== Tb927.9.9450 (zinc finger protein family member, putative) in Trypanosoma brucei ==

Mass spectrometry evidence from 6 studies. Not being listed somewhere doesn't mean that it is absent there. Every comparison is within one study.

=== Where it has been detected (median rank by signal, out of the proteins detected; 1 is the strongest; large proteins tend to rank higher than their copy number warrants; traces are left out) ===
bloodstream form	rank 540 of 3900 (1 study)
cultured cells	rank 690 of 3700 (4 studies, 540 to 1100)

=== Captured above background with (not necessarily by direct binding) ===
PABP1-TurboID pull-down vs untagged wild-type control, in streptavidin pull-downs of biotinylated proteins from Trypanosoma brucei bloodstream-form cells: quantified only in PABP1 bait (n=3)